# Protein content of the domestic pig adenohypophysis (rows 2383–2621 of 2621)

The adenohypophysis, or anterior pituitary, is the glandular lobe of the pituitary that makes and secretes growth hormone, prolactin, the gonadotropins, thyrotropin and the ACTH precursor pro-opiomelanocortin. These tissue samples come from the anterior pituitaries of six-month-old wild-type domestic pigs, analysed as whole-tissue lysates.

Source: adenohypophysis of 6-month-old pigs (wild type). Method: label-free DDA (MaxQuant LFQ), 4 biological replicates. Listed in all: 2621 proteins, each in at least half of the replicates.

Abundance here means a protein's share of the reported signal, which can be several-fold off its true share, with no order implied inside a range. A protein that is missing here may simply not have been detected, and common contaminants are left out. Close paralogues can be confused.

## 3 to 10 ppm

| Id | Name |
| --- | --- |
| APOR | Apolipoprotein R |
| CEND1 | Cell cycle exit and neuronal differentiation protein 1 |
| CRP | C-reactive protein |
| F12 | Coagulation factor XII |
| FAAH | Fatty-acid amide hydrolase 1 |
| FAU | Ubiquitin-like protein FUBI |
| GNA11 | Guanine nucleotide-binding protein subunit alpha-11 |
| NP_001026966 | 2-5-oligoadenylate synthase 2 |
| NP_001090885 | interferon-induced GTP-binding protein Mx2 |
| NP_001095287 | helicase SKI2W |
| NP_001106688 | 60S ribosomal protein L7 |
| NP_001107753 | transcription factor p65 |
| NP_001116646 | ras-related protein Rab-22A |
| NP_001121941 | ubiquitin-like protein ISG15 |
| NP_001121945 | interferon-induced guanylate-binding protein 1 |
| NP_001123435 | reticulon-4 isoform 2 |
| NP_001129433 | DCC-interacting protein 13-beta |
| NP_001136306 | remodeling and spacing factor 1 |
| NP_001156880 | selenoprotein T precursor |
| NP_001161117 | diacylglycerol kinase epsilon |
| NP_001182437 | glycogen |
| NP_001230218 | uracil phosphoribosyltransferase homolog |
| NP_001230270 | DNA-directed RNA polymerases I, II, and III subunit RPABC3 |
| NP_001230291 | serine beta-lactamase-like protein LACTB, mitochondrial |
| NP_001230330 | ankyrin repeat and MYND domain-containing protein 2 |
| NP_001230474 | eukaryotic translation elongation factor 1 epsilon-1 |
| NP_001230560 | galactocerebrosidase |
| NP_001230649 | syntaxin-6 |
| NP_001230759 | enolase-phosphatase E1 |
| NP_001231165 | SH3 domain-binding glutamic acid-rich protein |
| NP_001231266 | conserved oligomeric Golgi complex subunit 4 |
| NP_001231386 | proteasome assembly chaperone 1 |
| NP_001231394 | neurocalcin-delta |
| NP_001231402 | cation-independent mannose-6-phosphate receptor precursor |
| NP_001231544 | BLOC-1-related complex subunit 7 |
| NP_001231740 | leucine-rich repeat-containing protein 57 |
| NP_001231846 | C-Myc-binding protein |
| NP_001254773 | cleavage stimulation factor subunit 3 |
| NP_001302501 | interferon-induced protein with tetratricopeptide repeats 5 |
| NP_001302557 | tissue alpha-L-fucosidase precursor |
| OGT | UDP-N-acetylglucosamine--peptide N-acetylglucosaminyltransferase 110 kDa subunit |
| PRXL2B | Prostamide/prostaglandin F synthase |
| RPL35 | Large ribosomal subunit protein uL29 |
| SLC44A2 | Choline transporter-like protein 2 |
| XP_001924308 | BRI3-binding protein |
| XP_001925607 | protein PML |
| XP_001927093 | methionine synthase isoform X1 |
| XP_001927515 | 8-oxo-dGDP phosphatase NUDT18 |
| XP_001927657 | mannosyl-oligosaccharide 1,2-alpha-mannosidase IB |
| XP_001927707 | multiple inositol polyphosphate phosphatase 1 isoform X1 |
| XP_001928235 | 5-nucleotidase domain-containing protein 1 |
| XP_001928514 | protein Dr1 |
| XP_001928763 | histidine triad nucleotide-binding protein 3 |
| XP_001929069 | phosphatidylinositol 4-kinase type 2-alpha |
| XP_001929181 | carboxypeptidase B2 |
| XP_001929215 | FACT complex subunit SPT16 isoform X2 |
| XP_001929264 | type 1 phosphatidylinositol 4,5-bisphosphate 4-phosphatase isoform X1 |
| XP_001929525 | mitogen-activated protein kinase 14 isoform X1 |
| XP_003121268 | HD domain-containing protein 2 isoform X3 |
| XP_003123233 | NADH dehydrogenase |
| XP_003124470 | syntaxin-1A |
| XP_003125368 | dihydropyrimidinase-related protein 5 |
| XP_003126081 | 2-amino-3-ketobutyrate coenzyme A ligase, mitochondrial isoform X1 |
| XP_003126953 | conserved oligomeric Golgi complex subunit 8 |
| XP_003127550 | RNA polymerase II subunit A C-terminal domain phosphatase SSU72 |
| XP_003127976 | leucine-rich repeat-containing protein 40 |
| XP_003128148 | peptidyl-prolyl cis-trans isomerase H isoform X4 |
| XP_003129222 | SWI/SNF-related matrix-associated actin-dependent regulator of chromatin subfamily A member 5 |
| XP_003130816 | phosphoribosyltransferase domain-containing protein 1 isoform X1 |
| XP_003131371 | protein HEXIM1 |
| XP_003131557 | 60S ribosomal protein L19 |
| XP_003132409 | protein BRICK1 |
| XP_003132418 | phosphatidate cytidylyltransferase, mitochondrial isoform X1 |
| XP_003132594 | NADH dehydrogenase |
| XP_003133921 | alpha-methylacyl-CoA racemase |
| XP_003134753 | calumenin isoform X2 |
| XP_003354007 | calponin-2 |
| XP_003354010 | DNA-directed RNA polymerases I, II, and III subunit RPABC1 |
| XP_003356459 | regulation of nuclear pre-mRNA domain-containing protein 1A isoform X2 |
| XP_003356800 | serine/threonine-protein kinase Nek9 |
| XP_003356809 | protein TMED8 isoform X1 |
| XP_003358565 | ER membrane protein complex subunit 3 |
| XP_003360051 | ganglioside-induced differentiation-associated protein 1-like 1 |
| XP_003360318 | peripheral plasma membrane protein CASK |
| XP_003483344 | coiled-coil domain-containing protein 50 isoform X4 |
| XP_003483596 | protein O-GlcNAcase isoform X1 |
| XP_005652447 | EPM2A-interacting protein 1 |
| XP_005652452 | golgin subfamily A member 4 |
| XP_005655405 | protein LYRIC isoform X2 |
| XP_005657447 | vacuolar protein sorting-associated protein 26A isoform X3 |
| XP_005657815 | adenosylhomocysteinase 3 isoform X2 |
| XP_005661383 | hepatoma-derived growth factor-related protein 2 isoform X2 |
| XP_005661458 | NADH dehydrogenase |
| XP_005662039 | protein ABHD11 isoform X1 |
| XP_005662732 | EMILIN-1 isoform X2 |
| XP_005663276 | spectrin alpha chain, erythrocytic 1 |
| XP_005663542 | protein prune homolog isoform X1 |
| XP_005665566 | uncharacterized protein C1orf50 homolog isoform X2 |
| XP_005666381 | polypeptide N-acetylgalactosaminyltransferase 16 isoform X1 |
| XP_005667074 | ADP-ribose pyrophosphatase, mitochondrial isoform X2 |
| XP_005667228 | teneurin-4 |
| XP_005667666 | tissue factor pathway inhibitor 2 |
| XP_005668678 | protein HID1 isoform X2 |
| XP_005669974 | procollagen C-endopeptidase enhancer 2 |
| XP_005670258 | N-alpha-acetyltransferase 50 isoform X1 |
| XP_005670640 | translation initiation factor eIF-2B subunit alpha |
| XP_005671167 | serine/threonine-protein phosphatase 2B catalytic subunit beta isoform isoform X6 |
| XP_013832911 | nuclear pore complex protein Nup153 isoform X4 |
| XP_013833405 | kinesin light chain 4 isoform X2 |
| XP_013835486 | BRO1 domain-containing protein BROX |
| XP_013836251 | conserved oligomeric Golgi complex subunit 1 isoform X2 |
| XP_013837080 | ERO1-like protein beta |
| XP_013838503 | transcobalamin-2 isoform X3 |
| XP_013840358 | protein FAM114A2 |
| XP_013840373 | ganglioside GM2 activator isoform X2 |
| XP_013840961 | probable aminopeptidase NPEPL1 isoform X1 |
| XP_013841568 | polyglutamine-binding protein 1 isoform X1 |
| XP_013843329 | U4/U6.U5 tri-snRNP-associated protein 2 |
| XP_013848137 | peptidase M20 domain-containing protein 2 |
| XP_013848215 | laminin subunit alpha-4 |
| XP_013848230 | acylphosphatase-2 isoform X1 |
| XP_013848843 | ATP synthase subunit s, mitochondrial isoform X3 |
| XP_013849659 | guanine nucleotide-binding protein G(I)/G(S)/G(O) subunit gamma-3 isoform X2 |
| XP_013850368 | nectin-2 isoform X4 |
| XP_013851132 | putative oxidoreductase GLYR1 isoform X2 |
| XP_013852593 | sorting nexin-27 isoform X3 |
| XP_013852642 | Golgi phosphoprotein 3-like isoform X1 |
| XP_013854004 | EH domain-containing protein 2 |
| XP_013854465 | adaptin ear-binding coat-associated protein 2 isoform X2 |
| XP_020919237 | mammalian ependymin-related protein 1 |
| XP_020919592 | protein transport protein Sec61 subunit gamma |
| XP_020920069 | protein enabled homolog isoform X20 |
| XP_020920488 | ras suppressor protein 1 isoform X3 |
| XP_020920642 | cullin-2 |
| XP_020921223 | sister chromatid cohesion protein PDS5 homolog B isoform X7 |
| XP_020921264 | conserved oligomeric Golgi complex subunit 3 |
| XP_020921522 | citrate lyase subunit beta-like protein, mitochondrial isoform X2 |
| XP_020921593 | rho guanine nucleotide exchange factor 7 isoform X10 |
| XP_020922313 | nuclear pore complex protein Nup85 isoform X2 |
| XP_020922675 | SWI/SNF-related matrix-associated actin-dependent regulator of chromatin subfamily E member 1 isoform X2 |
| XP_020922807 | pyruvate dehydrogenase kinase, isozyme 2 isoform X1 |
| XP_020923257 | small G protein signaling modulator 2 isoform X3 |
| XP_020923521 | BLOC-1-related complex subunit 6 |
| XP_020923719 | dual specificity mitogen-activated protein kinase kinase 3 isoform X6 |
| XP_020924751 | monoacylglycerol lipase ABHD6 isoform X2 |
| XP_020925519 | guanine nucleotide-binding protein subunit beta-4 |
| XP_020925907 | argininosuccinate synthase |
| XP_020926998 | biotinidase isoform X1 |
| XP_020927187 | GDP-fucose protein O-fucosyltransferase 2 isoform X3 |
| XP_020927279 | CLIP-associating protein 2 isoform X50 |
| XP_020927312 | leucine-rich repeat flightless-interacting protein 2 isoform X25 |
| XP_020927721 | RNA-binding protein Musashi homolog 1 isoform X1 |
| XP_020927993 | plasma alpha-L-fucosidase isoform X1 |
| XP_020928338 | sideroflexin-3 |
| XP_020929784 | ubiquitin fusion degradation protein 1 homolog isoform X1 |
| XP_020930264 | protein lunapark isoform X4 |
| XP_020930381 | integrin-linked kinase-associated serine/threonine phosphatase 2C isoform X2 |
| XP_020930848 | alpha-1,6-mannosylglycoprotein 6-beta-N-acetylglucosaminyltransferase A |
| XP_020931084 | cordon-bleu protein-like 1 isoform X11 |
| XP_020931930 | peptidyl-prolyl cis-trans isomerase G |
| XP_020932863 | activity-dependent neuroprotector homeobox protein isoform X1 |
| XP_020933197 | protein farnesyltransferase/geranylgeranyltransferase type-1 subunit alpha |
| XP_020933887 | opioid growth factor receptor |
| XP_020934104 | phosphoglycerate mutase 2 isoform X1 |
| XP_020934263 | ras-related protein Rab-19 isoform X1 |
| XP_020934369 | inosine-5-monophosphate dehydrogenase 1 isoform X2 |
| XP_020934480 | exocyst complex component 4 isoform X1 |
| XP_020934482 | centrosomal protein of 41 kDa isoform X2 |
| XP_020935470 | ras-related GTP-binding protein B isoform X5 |
| XP_020936436 | constitutive coactivator of PPAR-gamma-like protein 2 |
| XP_020937049 | N-acetylserotonin O-methyltransferase-like protein isoform X1 |
| XP_020937210 | uridine diphosphate glucose pyrophosphatase isoform X3 |
| XP_020937262 | serine/threonine-protein phosphatase 2A 56 kDa regulatory subunit gamma isoform isoform X2 |
| XP_020937507 | complement factor H isoform X6 |
| XP_020938212 | GTPase HRas isoform X1 |
| XP_020938452 | dipeptidyl peptidase 3 isoform X3 |
| XP_020939976 | mitogen-activated protein kinase 9 isoform X5 |
| XP_020940711 | nuclear pore complex protein Nup160 |
| XP_020941294 | WD repeat domain phosphoinositide-interacting protein 2 isoform X1 |
| XP_020942936 | threonine synthase-like 2 |
| XP_020943278 | atlastin-2 isoform X9 |
| XP_020943348 | sorting nexin-17 |
| XP_020943913 | neurexin-1 isoform X21 |
| XP_020944171 | integrator complex subunit 3 isoform X1 |
| XP_020946053 | epiplakin |
| XP_020946072 | 5-oxoprolinase |
| XP_020946138 | alanine aminotransferase 1 isoform X4 |
| XP_020946205 | protein scribble homolog |
| XP_020946710 | serine/threonine-protein phosphatase 6 regulatory subunit 2 isoform X6 |
| XP_020946756 | sulfite oxidase, mitochondrial isoform X1 |
| XP_020947054 | nuclear pore complex protein Nup50 isoform X1 |
| XP_020947164 | ADP-ribosylation factor-binding protein GGA1 isoform X1 |
| XP_020947602 | exportin-T isoform X2 |
| XP_020948859 | lysine-specific histone demethylase 1A isoform X3 |
| XP_020949325 | diphosphomevalonate decarboxylase |
| XP_020950227 | optic atrophy 3 protein isoform X1 |
| XP_020950394 | dickkopf-like protein 1 |
| XP_020951121 | dmX-like protein 2 isoform X7 |
| XP_020951997 | uncharacterized protein LOC100157017 isoform X3 |
| XP_020952080 | interferon-induced protein 44-like isoform X2 |
| XP_020953476 | FAS-associated factor 1 isoform X2 |
| XP_020954529 | elongation factor-like GTPase 1 |
| XP_020955150 | papilin |
| XP_020955286 | cleavage and polyadenylation specificity factor subunit 2 |
| XP_020955785 | serine/threonine-protein kinase PRP4 homolog isoform X2 |
| XP_020956154 | guanylate cyclase soluble subunit beta-1 isoform X2 |
| XP_020956657 | syntaxin-18 isoform X4 |
| XP_020958066 | cytoplasmic dynein 1 intermediate chain 1 isoform X2 |
| XP_020958254 | conserved oligomeric Golgi complex subunit 5 isoform X1 |

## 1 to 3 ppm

| Gene or accession | Name |
| --- | --- |
| NP_001090919 | complement component C8 alpha chain precursor |
| NP_001181904 | protein argonaute-2 |
| NP_001230497 | set1/Ash2 histone methyltransferase complex subunit ASH2 |
| NP_001231609 | protein farnesyltransferase subunit beta |
| XP_001927431 | tRNA (adenine(58)-N(1))-methyltransferase non-catalytic subunit TRM6 isoform X2 |
| XP_003123119 | leucine-rich alpha-2-glycoprotein |
| XP_003125040 | WD repeat-containing protein 54 isoform X2 |
| XP_003126389 | ubiquitin carboxyl-terminal hydrolase 15 isoform X2 |
| XP_003126448 | importin-8 isoform X1 |
| XP_003358046 | guanine nucleotide-binding protein subunit alpha-13 |
| XP_003481128 | putative RNA-binding protein Luc7-like 1 isoform X1 |
| XP_005659803 | regulator of microtubule dynamics protein 3 |
| XP_005663429 | tropomyosin alpha-3 chain isoform X13 |
| XP_005671451 | protein DPCD isoform X2 |
| XP_013837467 | monoglyceride lipase isoform X1 |
| XP_013850937 | solute carrier family 12 member 9 isoform X2 |
| XP_013853338 | serine/threonine-protein kinase WNK1 |
| XP_020926859 | F-box-like/WD repeat-containing protein TBL1XR1 isoform X1 |
| XP_020932202 | peptidyl-prolyl cis-trans isomerase CWC27 homolog isoform X1 |
| XP_020933122 | 1-phosphatidylinositol 4,5-bisphosphate phosphodiesterase beta-4 isoform X2 |
| XP_020938303 | 7-dehydrocholesterol reductase |
| XP_020938867 | T-complex protein 11-like protein 1 |
| XP_020942114 | leucine carboxyl methyltransferase 1 isoform X2 |
| XP_020944611 | transmembrane protein 65 isoform X2 |
| XP_020953358 | rap1 GTPase-activating protein 1 isoform X7 |
| XP_020955762 | exocyst complex component 2 isoform X7 |
| XP_020956309 | serine/threonine-protein kinase DCLK2 isoform X8 |
| XP_020956511 | alpha-L-iduronidase |
| XP_020957698 | basic leucine zipper and W2 domain-containing protein 2 isoform X2 |
| XP_020957807 | porphobilinogen deaminase isoform X2 |